## DG 18:0_18:0

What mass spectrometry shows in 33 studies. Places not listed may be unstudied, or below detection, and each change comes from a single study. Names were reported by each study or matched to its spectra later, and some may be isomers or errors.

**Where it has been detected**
  left ventricle (Homo sapiens) — 2 studies
  basal ganglia (Mus musculus) — 2 studies
  cerebellum (Mus musculus) — 2 studies
  cerebral cortex (Mus musculus) — 2 studies
  hippocampus (Mus musculus) — 2 studies
  hypothalamus (Mus musculus) — 2 studies
  medulla (Mus musculus) — 2 studies
  midbrain (Mus musculus) — 2 studies
  olfactory bulb (Mus musculus) — 2 studies
  pons (Mus musculus) — 2 studies
  thalamus (Mus musculus) — 2 studies
  liver (Mus musculus) — 2 studies
  bulb (Allium sativum) — 1 study
  17CM98 cells (Canis lupus familiaris) — 1 study
  Abram cells (Canis lupus familiaris) — 1 study
  Angus cells (Canis lupus familiaris) — 1 study
  Bliley cells (Canis lupus familiaris) — 1 study
  C2 cells (Canis lupus familiaris) — 1 study
  CML10C2 cells (Canis lupus familiaris) — 1 study
  CML6M cells (Canis lupus familiaris) — 1 study
  CMT12 cells (Canis lupus familiaris) — 1 study
  CMT27 cells (Canis lupus familiaris) — 1 study
  CTAC cells (Canis lupus familiaris) — 1 study
  Cindy-HSA cells (Canis lupus familiaris) — 1 study
  D17 cells (Canis lupus familiaris) — 1 study
  DH82 cells (Canis lupus familiaris) — 1 study
  Den-HSA cells (Canis lupus familiaris) — 1 study
  Gracie cells (Canis lupus familiaris) — 1 study
  HMPOS cells (Canis lupus familiaris) — 1 study
  Jones cells (Canis lupus familiaris) — 1 study
  Kinsey cells (Canis lupus familiaris) — 1 study
  McKinley cells (Canis lupus familiaris) — 1 study
  Moresco cells (Canis lupus familiaris) — 1 study
  Nike cells (Canis lupus familiaris) — 1 study
  OS24 cells (Canis lupus familiaris) — 1 study
  OSA8 cells (Canis lupus familiaris) — 1 study
  PARKS cells (Canis lupus familiaris) — 1 study
  SB cells (Canis lupus familiaris) — 1 study
  STSA-1 cells (Canis lupus familiaris) — 1 study
  Tyler1 cells (Canis lupus familiaris) — 1 study
  Tyler2 cells (Canis lupus familiaris) — 1 study
  Yamane cells (Canis lupus familiaris) — 1 study
  fruit (Fragaria x ananassa) — 1 study
  whole body (Haemonchus contortus) — 1 study
  dedifferentiated liposarcoma cells (Homo sapiens) — 1 study
  subcutaneous adipose tissue (Homo sapiens) — 1 study
  visceral adipose tissue (Homo sapiens) — 1 study
  jejunum lumen (Homo sapiens) — 1 study
  blood plasma (Homo sapiens) — 1 study
  adipose stem cells (Homo sapiens) — 1 study
  intestinal lumen (Homo sapiens) — 1 study
  stool (Homo sapiens) — 1 study
  superior frontal grey matter (Homo sapiens) — 1 study
  superior frontal white matter (Homo sapiens) — 1 study
  superior parietal grey matter (Homo sapiens) — 1 study
  superior parietal white matter (Homo sapiens) — 1 study
  A375 cells (Homo sapiens) — 1 study
  feces (Homo sapiens) — 1 study
  hippocampus (Homo sapiens) — 1 study
  U2OS cells (Homo sapiens) — 1 study
  MIA PaCa-2 cells (Homo sapiens) — 1 study
  blood (Homo sapiens) — 1 study
  leaf (Lactuca sativa) — 1 study
  fruit (Malus domestica) — 1 study
  heart (Mus musculus) — 1 study
  kidney (Mus musculus) — 1 study
  testis (Mus musculus) — 1 study
  white adipose tissue (Mus musculus) — 1 study
  liver tumor (Mus musculus) — 1 study
  blood serum (Mus musculus) — 1 study
  adipose tissue (Mus musculus) — 1 study
  bone marrow myeloid cells (Mus musculus) — 1 study
  mPDAC1 cells (Mus musculus) — 1 study
  pancreatic tumor cancer cells (Mus musculus) — 1 study
  pancreatic cancer cells (Mus musculus) — 1 study
  bone marrow-derived macrophages (Mus musculus) — 1 study
  brain (Mus musculus) — 1 study
  leaf (Ocimum basilicum) — 1 study
  fruit (Solanum lycopersicum) — 1 study

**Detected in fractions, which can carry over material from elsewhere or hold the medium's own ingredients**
  egg, lipid extract (Apis mellifera) — 1 study
  SH-SY5Y cells, endolysosomes (Homo sapiens) — 1 study
  skeletal muscle, mitochondria (Mus musculus) — 1 study

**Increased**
  SCD inhibitor CAY10566 vs vehicle, both on low oleic acid diet — blood plasma of B16F10 melanoma-bearing C57BL/6 mice — 2-fold (n=6)
  atopic dermatitis with food allergy vs healthy — feces of six-month-old infants — 1.9-fold (n=46)
  atopic dermatitis with food allergy vs atopic dermatitis without food allergy — feces of six-month-old infants — 2.4-fold (n=30)
  tumor vs adjacent liver, high fat diet with diethylnitrosamine — hepatocellular carcinoma tumor tissue of adult male C57BL/6N mice vs liver of adult male C57BL/6N mice — quantified only in HFD DEN tumor (n=4)
  alpha-eleostearic acid (50 uM, 24 h) vs vehicle, in TIFM — mouse pancreatic ductal adenocarcinoma mPDAC1 cells cultured in tumor interstitial fluid medium (TIFM) — 3-fold (n=3)

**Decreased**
  LPS plus IFNγ vs untreated — bone marrow-derived macrophages from mice — 6-fold (n=4)
  mid-June vs mid-May collection — eggs laid by honey bee queens in field colonies of apiary 2 — 1.9-fold (n=9)